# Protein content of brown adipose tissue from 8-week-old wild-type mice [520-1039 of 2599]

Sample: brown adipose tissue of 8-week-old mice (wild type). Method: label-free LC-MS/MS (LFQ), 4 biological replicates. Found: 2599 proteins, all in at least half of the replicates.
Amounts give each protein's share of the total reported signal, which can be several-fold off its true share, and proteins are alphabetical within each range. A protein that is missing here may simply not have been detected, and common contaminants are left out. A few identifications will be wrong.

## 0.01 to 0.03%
gene	protein
Abcb8	Mitochondrial potassium channel ATP-binding subunit
Abcd3	ATP-binding cassette sub-family D member 3
Acad11	Acyl-CoA dehydrogenase family member 11
Acsm3	Acyl-coenzyme A synthetase ACSM3, mitochondrial
Acta2/Actg2	Actin, aortic smooth muscle
Actn3	Alpha-actinin-3
Actr1b	Beta-centractin
Actr2	Actin-related protein 2
Actr3	Actin-related protein 3
Adk	Adenosine kinase
Adsl	Adenylosuccinate lyase
Afg1l	AFG1-like ATPase
Ahcy	Adenosylhomocysteinase
Alad	Delta-aminolevulinic acid dehydratase
Aldh7a1	Alpha-aminoadipic semialdehyde dehydrogenase
Anxa1	Annexin A1
Anxa3	Annexin A3
Ap2a2	AP-2 complex subunit alpha-2
Arpc2	Actin-related protein 2/3 complex subunit 2
Arpc4	Actin-related protein 2/3 complex subunit 4
Aspn	Asporin
Atl3	Atlastin-3
Atp1a1	Sodium/potassium-transporting ATPase subunit alpha-1
Atp2a3	Sarcoplasmic/endoplasmic reticulum calcium ATPase 3
Atp5mf	ATP synthase F(0) complex subunit f, mitochondrial
Atp5pd	ATP synthase peripheral stalk subunit d, mitochondrial
Atp6v1b2	V-type proton ATPase subunit B, brain isoform
Bcap31	B-cell receptor-associated protein 31
Bcl2l13	Bcl-2-like protein 13
Bcs1l	Mitochondrial chaperone BCS1
Blvra	Biliverdin reductase A
Bpgm	Bisphosphoglycerate mutase
Bpnt1	3'(2'),5'-bisphosphate nucleotidase 1
Ca1	Carbonic anhydrase 1
Ca4	Carbonic anhydrase 4
Capn2	Calpain-2 catalytic subunit
Capza2	F-actin-capping protein subunit alpha-2
Capzb	F-actin-capping protein subunit beta
Cct5	T-complex protein 1 subunit epsilon
Cct7	T-complex protein 1 subunit eta
Cenpv	Centromere protein V
Cfd	Complement factor D
Cfh	Complement factor H
Cisd1	CDGSH iron-sulfur domain-containing protein 1
Clic4	Chloride intracellular channel protein 4
Clpp	ATP-dependent Clp protease proteolytic subunit, mitochondrial
Cmpk1	UMP-CMP kinase
Copb1	Coatomer subunit beta
Copb2	Coatomer subunit beta'
Coq10a	Coenzyme Q-binding protein COQ10 homolog B, mitochondrial
Coq3	Ubiquinone biosynthesis O-methyltransferase, mitochondrial
Coq5	2-methoxy-6-polyprenyl-1,4-benzoquinol methylase, mitochondrial
Cox7c	Cytochrome c oxidase subunit 7C, mitochondrial
Cryz	Quinone oxidoreductase
Cspg4	Chondroitin sulfate proteoglycan 4
Cyb5a	Cytochrome b5
Cyb5b	Cytochrome b5 type B
Dap3	Small ribosomal subunit protein mS29
Dars1	Aspartate--tRNA ligase, cytoplasmic
Ddb1	DNA damage-binding protein 1
Ddost	Dolichyl-diphosphooligosaccharide--protein glycosyltransferase 48 kDa subunit
Ddx39b/Ddx39a	Spliceosome RNA helicase Ddx39b
Ddx5	Probable ATP-dependent RNA helicase DDX5
Dgat1	Diacylglycerol O-acyltransferase 1
Dglucy	D-glutamate cyclase, mitochondrial
Dhodh	Dihydroorotate dehydrogenase (quinone), mitochondrial
Dhrs7b	Dehydrogenase/reductase SDR family member 7B
Dhx9	ATP-dependent RNA helicase A
Dnaja3	DnaJ homolog subfamily A member 3, mitochondrial
Dnm2	Dynamin-2
Ecsit	Evolutionarily conserved signaling intermediate in Toll pathway, mitochondrial
Ehhadh	Peroxisomal bifunctional enzyme
Eif2s3x/Eif2s3y	Eukaryotic translation initiation factor 2 subunit 3, X-linked
Eif3a	Eukaryotic translation initiation factor 3 subunit A
Eif3f	Eukaryotic translation initiation factor 3 subunit F
Eif3l	Eukaryotic translation initiation factor 3 subunit L
Eif4a2	Eukaryotic initiation factor 4A-II
Eif5a	Eukaryotic translation initiation factor 5A-1
Emc1	ER membrane protein complex subunit 1
Epb41l2	Band 4.1-like protein 2
Eprs1	Bifunctional glutamate/proline--tRNA ligase
Esd	S-formylglutathione hydrolase
F13a1	Coagulation factor XIII A chain
Fabp5	Fatty acid-binding protein 5
Fahd1	Oxaloacetate tautomerase FAHD1, mitochondrial
Fam162a	Protein FAM162A
Farsa	Phenylalanine--tRNA ligase alpha subunit
Fdxr	NADPH:adrenodoxin oxidoreductase, mitochondrial
Fhl1	Four and a half LIM domains protein 1
Fscn1	Fascin
Gars1	Glycine--tRNA ligase
Gart	Trifunctional purine biosynthetic protein adenosine-3
Gdi1	Rab GDP dissociation inhibitor alpha
Glod4	Glyoxalase domain-containing protein 4
Glrx3	Glutaredoxin-3
Gna11	Guanine nucleotide-binding protein subunit alpha-11
Gnai2	Guanine nucleotide-binding protein G(i) subunit alpha-2
Got1	Aspartate aminotransferase, cytoplasmic
Gpt	Alanine aminotransferase 1
Gpx4	Phospholipid hydroperoxide glutathione peroxidase GPX4
Gsto1	Glutathione S-transferase omega-1
Gyg1	Glycogenin-1
H1-0	Histone H1.0
H1-4	Histone H1.4
H2-D1	H-2 class I histocompatibility antigen, D-B alpha chain
Hdhd2	Haloacid dehalogenase-like hydrolase domain-containing protein 2
Hint2	Adenosine 5'-monophosphoramidase HINT2
Hmgcl	Hydroxymethylglutaryl-CoA lyase, mitochondrial
Hnrnpd	Heterogeneous nuclear ribonucleoprotein D0
Hnrnph1	Heterogeneous nuclear ribonucleoprotein H
Hnrnpl	Heterogeneous nuclear ribonucleoprotein L
Hnrnpm	Heterogeneous nuclear ribonucleoprotein M
Hsd11b1	11-beta-hydroxysteroid dehydrogenase 1
Hspa12b	Heat shock 70 kDa protein 12B
Hyou1	Hypoxia up-regulated protein 1
Ide	Insulin-degrading enzyme
Igha	Immunoglobulin heavy constant alpha
Ighg1	Ig gamma-1 chain C region secreted form
Ighg2c	Ig gamma-2A chain C region secreted form
Igkc	Immunoglobulin kappa constant
Ilk	Scaffold protein ILK
Isoc1	Isochorismatase domain-containing protein 1
Itgb1	Integrin beta-1
Kgd4	Alpha-ketoglutarate dehydrogenase component 4
Kpnb1	Importin subunit beta-1
Lcp1	Plastin-2
Ldhd	Probable D-lactate dehydrogenase, mitochondrial
Lypla1	Acyl-protein thioesterase 1
Macroh2a1	Core histone macro-H2A.1
Mcam	Cell surface glycoprotein MUC18
Me3	NADP-dependent malic enzyme, mitochondrial
Mlycd	Malonyl-CoA decarboxylase, mitochondrial
Mpz	Myelin protein P0
Mrpl37	Large ribosomal subunit protein mL37
Msra	Mitochondrial peptide methionine sulfoxide reductase
mt-Nd2	NADH-ubiquinone oxidoreductase chain 2
Mtarc2	Mitochondrial amidoxime reducing component 2
Mthfd1	C-1-tetrahydrofolate synthase, cytoplasmic
Mtx1	Metaxin-1
Mvp	Major vault protein
Mybpc1	Myosin-binding protein C, slow-type
Myh2	Myosin-2
Myh7	Myosin-7
Myh8	Myosin-8
Myom2	Myomesin 2
Naxd	ATP-dependent (S)-NAD(P)H-hydrate dehydratase
Ncl	Nucleolin
Ndufa11	NADH dehydrogenase [ubiquinone] 1 alpha subcomplex subunit 11
Ndufa2	NADH dehydrogenase [ubiquinone] 1 alpha subcomplex subunit 2
Ndufa3	NADH dehydrogenase [ubiquinone] 1 alpha subcomplex subunit 3
Ndufa5	NADH dehydrogenase [ubiquinone] 1 alpha subcomplex subunit 5
Ndufa7	NADH dehydrogenase [ubiquinone] 1 alpha subcomplex subunit 7
Ndufb1	NADH dehydrogenase [ubiquinone] 1 beta subcomplex subunit 1
Ndufb11	NADH dehydrogenase [ubiquinone] 1 beta subcomplex subunit 11, mitochondrial
Ndufs5	NADH dehydrogenase [ubiquinone] iron-sulfur protein 5
Ndufs6	NADH dehydrogenase [ubiquinone] iron-sulfur protein 6, mitochondrial
Nedd4	E3 ubiquitin-protein ligase NEDD4
Nid2	Nidogen-2
Npepps	Puromycin-sensitive aminopeptidase
Nudt13	NAD(P)H pyrophosphatase NUDT13, mitochondrial
Ogn	Mimecan
Pcbp1	Poly(rC)-binding protein 1
Pdia4	Protein disulfide-isomerase A4
Pdxk	Pyridoxal kinase
Pgam2	Phosphoglycerate mutase 2
Pitrm1	Presequence protease, mitochondrial
Plg	Plasminogen
Pls3	Plastin-3
Pmpca	Mitochondrial-processing peptidase subunit alpha
Poldip2	Polymerase delta-interacting protein 2
Pon3	Serum paraoxonase/lactonase 3
Ppp1cb	Serine/threonine-protein phosphatase PP1-beta catalytic subunit
Ppp2r5a	Serine/threonine-protein phosphatase 2A 56 kDa regulatory subunit alpha isoform
Prdx4	Peroxiredoxin-4
Prodh	Proline dehydrogenase 1, mitochondrial
Psma1	Proteasome subunit alpha type-1
Psma2	Proteasome subunit alpha type-2
Psma7	Proteasome subunit alpha type-7
Psmb1	Proteasome subunit beta type-1
Psmb2	Proteasome subunit beta type-2
Psmb4	Proteasome subunit beta type-4
Psmc4	26S proteasome regulatory subunit 6B
Psmd1	26S proteasome non-ATPase regulatory subunit 1
Psmd11	26S proteasome non-ATPase regulatory subunit 11
Psmd2	26S proteasome non-ATPase regulatory subunit 2
Psmd3	26S proteasome non-ATPase regulatory subunit 3
Ptcd3	Small ribosomal subunit protein mS39
Ptpa	Serine/threonine-protein phosphatase 2A activator
Pvalb	Parvalbumin alpha
Qdpr	Dihydropteridine reductase
Rab10	Ras-related protein Rab-10
Rab14	Ras-related protein Rab-14
Rab5c	Ras-related protein Rab-5C
Rab6a	Ras-related protein Rab-6A
Rab7a	Ras-related protein Rab-7a
Rac1/Rac2/Rac3	Ras-related C3 botulinum toxin substrate 1
Ran	GTP-binding nuclear protein Ran
Rap1b	Ras-related protein Rap-1b
Rdx	Radixin
Reep5	Receptor expression-enhancing protein
Rmdn3	Regulator of microtubule dynamics protein 3
Rnh1	Ribonuclease inhibitor
Rpl10/Rpl10l	Large ribosomal subunit protein uL16
Rpl10a	Large ribosomal subunit protein uL1
Rpl11	Large ribosomal subunit protein uL5
Rpl12	Large ribosomal subunit protein uL11
Rpl13a	Large ribosomal subunit protein uL13
Rpl14	Large ribosomal subunit protein eL14
Rpl15	Large ribosomal subunit protein eL15
Rpl18a	Large ribosomal subunit protein eL20
Rpl5	Large ribosomal subunit protein uL18
Rpl7	Large ribosomal subunit protein uL30
Rpl7a	Large ribosomal subunit protein eL8
Rpl8	Large ribosomal subunit protein uL2
Rpl9	Large ribosomal subunit protein uL6
Rps16	Small ribosomal subunit protein uS9
Rps18	Small ribosomal subunit protein uS13
Rps19	Small ribosomal subunit protein eS19
Rps20	Small ribosomal subunit protein uS10
Rps3a	Small ribosomal subunit protein eS1
Rps7	Small ribosomal subunit protein eS7
Rps8	Small ribosomal subunit protein eS8
Rsu1	Ras suppressor protein 1
Samhd1	Deoxynucleoside triphosphate triphosphohydrolase SAMHD1
Sar1b	Small COPII coat GTPase SAR1B
Scd1/Scd3/Scd2	Acyl-CoA desaturase 1
Scp2	Sterol carrier protein 2
Sdhd	Succinate dehydrogenase [ubiquinone] cytochrome b small subunit, mitochondrial
Sdr39u1	Epimerase family protein SDR39U1
Septin2	Septin-2
Septin7	Septin-7
Septin9	Septin-9
Serhl	Serine hydrolase-like protein
Serpinb6	Serpin B6
Slc16a1	Monocarboxylate transporter 1
Slc1a5	Neutral amino acid transporter B(0)
Slc25a10	Mitochondrial dicarboxylate carrier
Slc25a19	Mitochondrial thiamine pyrophosphate carrier
Slc25a51	Mitochondrial nicotinamide adenine dinucleotide transporter SLC25A51
Slc27a1	Long-chain fatty acid transport protein 1
Snd1	Staphylococcal nuclease domain-containing protein 1
Spr	Sepiapterin reductase
Stip1	Stress-induced-phosphoprotein 1
Stom	Stomatin
Syncrip	Heterogeneous nuclear ribonucleoprotein Q
Tbrg4	FAST kinase domain-containing protein 4
Thrsp	Thyroid hormone-inducible hepatic protein
Tmem43	Transmembrane protein 43
Tmt1a	Methyltransferase like 7A1
Tomm40	Mitochondrial import receptor subunit TOM40 homolog
Tpm1	Tropomyosin alpha-1 chain
Tst	Thiosulfate sulfurtransferase
Ttc38	Tetratricopeptide repeat protein 38
Ttr	Transthyretin
Uggt1	UDP-glucose:glycoprotein glucosyltransferase 1
Usp5	Ubiquitin carboxyl-terminal hydrolase 5
Vapa	Vesicle-associated membrane protein-associated protein A
Vapb	Vesicle-associated membrane protein-associated protein B
Vat1	Synaptic vesicle membrane protein VAT-1 homolog
Vwa5a	von Willebrand factor A domain-containing protein 5A
Wars1	Tryptophan--tRNA ligase, cytoplasmic

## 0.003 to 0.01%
symbol	protein
Acad12	Acyl-Coenzyme A dehydrogenase family, member 12
Acsl5	Long-chain-fatty-acid--CoA ligase 5
Actn1	Alpha-actinin-1
Actn2	Alpha-actinin-2
Acy3	N-acyl-aromatic-L-amino acid amidohydrolase (carboxylate-forming)
Add1	Alpha-adducin
Agk	Acylglycerol kinase, mitochondrial
Ahsa1	Activator of 90 kDa heat shock protein ATPase homolog 1
Akt2	RAC-beta serine/threonine-protein kinase
Aldh3a2	Aldehyde dehydrogenase family 3 member A2
Ank1	Ankyrin-1
Anpep	Aminopeptidase N
Anxa4	Annexin A4
Ap1b1	AP-1 complex subunit beta-1
Ap2m1	AP-2 complex subunit mu
Apeh	Acylamino-acid-releasing enzyme
Apoa4	Apolipoprotein A-IV
Apoe	Apolipoprotein E
Apoh	Beta-2-glycoprotein 1
Aqp1	Aquaporin-1
Arcn1	Coatomer subunit delta
Arf4	ADP-ribosylation factor 4
Art3	Ecto-ADP-ribosyltransferase 3
Atp1b3	Sodium/potassium-transporting ATPase subunit beta-3
Atp5mg	ATP synthase F(0) complex subunit g, mitochondrial
Atp6v1h	V-type proton ATPase subunit H
Bckdk	Branched-chain alpha-ketoacid dehydrogenase kinase
Bgn	Biglycan
Cacybp	Calcyclin-binding protein
Camk2d	Calcium/calmodulin-dependent protein kinase type II subunit delta
Capn1	Calpain-1 catalytic subunit
Casq1	Calsequestrin-1
Cdc42	Cell division control protein 42 homolog
Chchd6	MICOS complex subunit Mic25
Cisd3	CDGSH iron-sulfur domain-containing protein 3, mitochondrial
Ckmt2	Creatine kinase S-type, mitochondrial
Clpx	ATP-dependent clpX-like chaperone, mitochondrial
Cmbl	Carboxymethylenebutenolidase homolog
Col14a1	Collagen alpha-1(XIV) chain
Col15a1	Collagen alpha-1(XV) chain
Col1a2	Collagen alpha-2(I) chain
Col4a2	Collagen alpha-2(IV) chain
Copg1	Coatomer subunit gamma-1
Coq7	NADPH-dependent 3-demethoxyubiquinone 3-hydroxylase, mitochondrial
Coro1b	Coronin-1B
Cox7a2	Cytochrome c oxidase subunit 7A2, mitochondrial
Cpne1	Copine-1
Cryzl2	Quinone oxidoreductase-like protein 2
Cse1l	Exportin-2
Csnk2a1	Casein kinase II subunit alpha
Cstb	Cystatin-B
Cyfip1/Cyfip2	Cytoplasmic FMR1-interacting protein 1
Dctn1	Dynactin subunit 1
Ddx1	ATP-dependent RNA helicase DDX1
Des	Desmin
Dhrs1	Dehydrogenase/reductase SDR family member 1
Dnaja1	DnaJ homolog subfamily A member 1
Dnajc11	DnaJ homolog subfamily C member 11
Eef1a2	Elongation factor 1-alpha 2
Eef1d	Elongation factor 1-delta
Eif3b	Eukaryotic translation initiation factor 3 subunit B
Eif3c	Eukaryotic translation initiation factor 3 subunit C
Eif3e	Eukaryotic translation initiation factor 3 subunit E
Eif4a3	Eukaryotic initiation factor 4A-III
Eif4g1	Eukaryotic translation initiation factor 4 gamma 1
Endog	Endonuclease G, mitochondrial
Enpep	Glutamyl aminopeptidase
Epb41	Protein 4.1
Ephx1	Epoxide hydrolase 1
Erlin2	Erlin-2
Fam210a	Protein FAM210A
Farsb	Phenylalanine--tRNA ligase beta subunit
Fech	Ferrochelatase, mitochondrial
Fetub	Fetuin-B
Fkbp4	Peptidyl-prolyl cis-trans isomerase FKBP4
Flad1	FAD synthase
Galm	Galactose mutarotase
Gbp2	Guanylate-binding protein 2
Gcn1	Stalled ribosome sensor GCN1
Gda	Guanine deaminase
Glo1	Lactoylglutathione lyase
Gmpr	GMP reductase 1
Gmps	GMP synthase [glutamine-hydrolyzing]
Gnaq	Guanine nucleotide-binding protein G(q) subunit alpha
Gpd1l	Glycerol-3-phosphate dehydrogenase 1-like protein
Gpx3	Glutathione peroxidase 3
H2az2/H2az1	Histone H2A.V
Hagh	Hydroxyacylglutathione hydrolase, mitochondrial
Hars1	Histidine--tRNA ligase, cytoplasmic
Hdlbp	Vigilin
Hint1	Adenosine 5'-monophosphoramidase HINT1
Hk1	Hexokinase-1
Hnrnpa1	Heterogeneous nuclear ribonucleoprotein A1
Hnrnpab	Heterogeneous nuclear ribonucleoprotein A/B
Hp1bp3	Heterochromatin protein 1-binding protein 3
Htra2	Serine protease HTRA2, mitochondrial
Iah1	Isoamyl acetate-hydrolyzing esterase 1 homolog
Ighm	Immunoglobulin heavy constant mu
Impa1	Inositol monophosphatase 1
Ipo5	Importin-5
Itga6	Integrin alpha-6
Itih4	Inter alpha-trypsin inhibitor, heavy chain 4
Itpr2	Inositol 1,4,5-trisphosphate-gated calcium channel ITPR2
Kars1	Lysine--tRNA ligase
Kctd12	BTB/POZ domain-containing protein KCTD12
Klhdc7a	Kelch domain-containing protein 7A
L2hgdh	L-2-hydroxyglutarate dehydrogenase, mitochondrial
Lama2	Laminin subunit alpha-2
Lamb2	Laminin subunit beta-2
Lars1	Leucine--tRNA ligase, cytoplasmic
Ldb3	LIM domain-binding protein 3
Lgals12	Galectin-12
Lmnb2	Lamin-B2
Lnpep	Leucyl-cystinyl aminopeptidase
Lpin1	Phosphatidate phosphatase LPIN1
Lrp1	Prolow-density lipoprotein receptor-related protein 1
Maoa	Amine oxidase [flavin-containing] A
Mapk3	Mitogen-activated protein kinase 3
Matr3	Matrin-3
Mavs	Mitochondrial antiviral-signaling protein
Mb	Myoglobin
Mcat	Malonyl-CoA-acyl carrier protein transacylase, mitochondrial
Mcpt4	Mast cell protease 4
Mfn2	Mitofusin-2
Micos13	MICOS complex subunit MIC13
Mipep	Mitochondrial intermediate peptidase
Mmaa	Methylmalonic aciduria type A homolog, mitochondrial
Mpp1	55 kDa erythrocyte membrane protein
Mpst	3-mercaptopyruvate sulfurtransferase
Mrpl10	Large ribosomal subunit protein uL10m
Mrpl13	Large ribosomal subunit protein uL13m
Mrpl15	Large ribosomal subunit protein uL15m
Mrpl4	Large ribosomal subunit protein uL4m
Mrps22	Small ribosomal subunit protein mS22
Mrps27	Small ribosomal subunit protein mS27
Mrps30	Large ribosomal subunit protein mL65
Mtch1	Mitochondrial carrier homolog 1
Mybpc2	Myosin-binding protein C, fast-type
Myl11	Myosin regulatory light chain 11
Myom1	Myomesin-1
Naca	Nascent polypeptide-associated complex subunit alpha, muscle-specific form
Nap1l4	Nucleosome assembly protein 1-like 4
Ndufab1	Acyl carrier protein, mitochondrial
Ndufaf1	Complex I intermediate-associated protein 30, mitochondrial
Neb	Nebulin
Nfs1	Cysteine desulfurase
Nit1	Deaminated glutathione amidase
Nono	Non-POU domain-containing octamer-binding protein
Npepl1	Probable aminopeptidase NPEPL1
Nsf	Vesicle-fusing ATPase
Ociad1	OCIA domain-containing protein 1
Ola1	Obg-like ATPase 1
Oxnad1	Oxidoreductase NAD-binding domain-containing protein 1
Pa2g4	Proliferation-associated protein 2G4
Pald1	Paladin
Parva	Alpha-parvin
Pck2	Phosphoenolpyruvate carboxykinase [GTP], mitochondrial
Pdcd6ip	Programmed cell death 6-interacting protein
Pdk1	[Pyruvate dehydrogenase (acetyl-transferring)] kinase isozyme 1, mitochondrial
Pdp2	[Pyruvate dehydrogenase [acetyl-transferring]]-phosphatase 2, mitochondrial
Pfkp	ATP-dependent 6-phosphofructokinase, platelet type
Phgdh	D-3-phosphoglycerate dehydrogenase
Picalm	Phosphatidylinositol-binding clathrin assembly protein
Plpbp	Pyridoxal phosphate homeostasis protein
Pmm2	Phosphomannomutase 2
Pnpt1	Polyribonucleotide nucleotidyltransferase 1, mitochondrial
Pon1	Serum paraoxonase/arylesterase 1
Ppm1a	Protein phosphatase 1A
Ppp1r7	Protein phosphatase 1 regulatory subunit 7
Ppp2ca/Ppp2cb	Serine/threonine-protein phosphatase 2A catalytic subunit alpha isoform
Prkcsh	Glucosidase 2 subunit beta
Prpf8	Pre-mRNA-processing-splicing factor 8
Psma3	Proteasome subunit alpha type-3
Psma4	Proteasome subunit alpha type-4
Psma5	Proteasome subunit alpha type-5
Psma6	Proteasome subunit alpha type-6
Psmb3	Proteasome subunit beta type-3
Psmb5	Proteasome subunit beta type-5
Psmb7	Proteasome subunit beta type-7
Psmc1	26S proteasome regulatory subunit 4
Psmc2	26S proteasome regulatory subunit 7
Psmc3	26S proteasome regulatory subunit 6A
Psmc5	26S proteasome regulatory subunit 8
Psmc6	26S proteasome regulatory subunit 10B
Psmd12	26S proteasome non-ATPase regulatory subunit 12
Psmd13	26S proteasome non-ATPase regulatory subunit 13
Psmd6	26S proteasome non-ATPase regulatory subunit 6
Psmd7	26S proteasome non-ATPase regulatory subunit 7
Psme1	Proteasome activator complex subunit 1
Psme2	Proteasome activator complex subunit 2
Ptrh2	Peptidyl-tRNA hydrolase 2, mitochondrial
Pura	Transcriptional activator protein Pur-alpha
Q8VE95	UPF0598 protein C8orf82 homolog
Qars1	Glutamine--tRNA ligase
Rab1b	Ras-related protein Rab-1B
Rab2a/Rab2b	Ras-related protein Rab-2A
Rars1	Arginine--tRNA ligase, cytoplasmic
Rhoa/Rhoc	Transforming protein RhoA
Rhot1	Mitochondrial Rho GTPase 1
Rpl17	Large ribosomal subunit protein uL22
Rpl21	Large ribosomal subunit protein eL21
Rpl26	Large ribosomal subunit protein uL24
Rpl27	Large ribosomal subunit protein eL27
Rpl31	Large ribosomal subunit protein eL31
Rps10	Small ribosomal subunit protein eS10
Rps11	Small ribosomal subunit protein uS17
Rps14	Small ribosomal subunit protein uS11
Rps15a	Small ribosomal subunit protein uS8
Rps25	Small ribosomal subunit protein eS25
Rps5	Small ribosomal subunit protein uS7
Rps6	Small ribosomal subunit protein eS6
Rras	Ras-related protein R-Ras
Rrbp1	Ribosome-binding protein 1
Rtcb	RNA-splicing ligase RtcB homolog
Rtn3	Reticulon-3
Sars1	Serine--tRNA ligase, cytoplasmic
Sec31a	Protein transport protein Sec31A
Sepsecs	O-phosphoseryl-tRNA(Sec) selenium transferase
Septin11	Septin-11
Serpinf2	Alpha-2-antiplasmin
Sfpq	Splicing factor, proline- and glutamine-rich
Sfxn5	Sideroflexin-5
Sgpl1	Sphingosine-1-phosphate lyase 1
Shmt2	Serine hydroxymethyltransferase, mitochondrial
Slc2a4	Solute carrier family 2, facilitated glucose transporter member 4
Snrpd1	Small nuclear ribonucleoprotein Sm D1
Snx2	Sorting nexin-2
Sorbs1	Sorbin and SH3 domain-containing protein 1
Spta1	Spectrin alpha chain, erythrocytic 1
Sptb	Spectrin beta chain, erythrocytic
Sqor	Sulfide:quinone oxidoreductase, mitochondrial
Srl	Sarcalumenin
St13	Hsc70-interacting protein
Stat1	Signal transducer and activator of transcription 1
Steap4	Metalloreductase STEAP4
Stoml2	Stomatin-like protein 2, mitochondrial
Strap	Serine-threonine kinase receptor-associated protein
Tagln	Transgelin
Tardbp	TAR DNA-binding protein 43
Tmed10	Transmembrane emp24 domain-containing protein 10
Tmem14c	Transmembrane protein 14C
Tnnt3	Troponin T, fast skeletal muscle
Tnxb	Tenascin X
Tomm70	Mitochondrial import receptor subunit TOM70
Tpt1	Translationally-controlled tumor protein
Tsfm	Elongation factor Ts, mitochondrial
Tuba8	Tubulin alpha-8 chain
Tubb2a/Tubb2b	Tubulin beta-2A chain
Txn	Thioredoxin
Txnrd1	Thioredoxin reductase 1, cytoplasmic
Ube2n	Ubiquitin-conjugating enzyme E2 N
Uck1	Uridine-cytidine kinase 1
Ucp3	Putative mitochondrial transporter UCP3
Uqcrh	Cytochrome b-c1 complex subunit 6, mitochondrial
Urod	Uroporphyrinogen decarboxylase
Usp14	Ubiquitin carboxyl-terminal hydrolase 14
Vars1	Valine--tRNA ligase
Vps26a	Vacuolar protein sorting-associated protein 26A
Xpo1	Exportin-1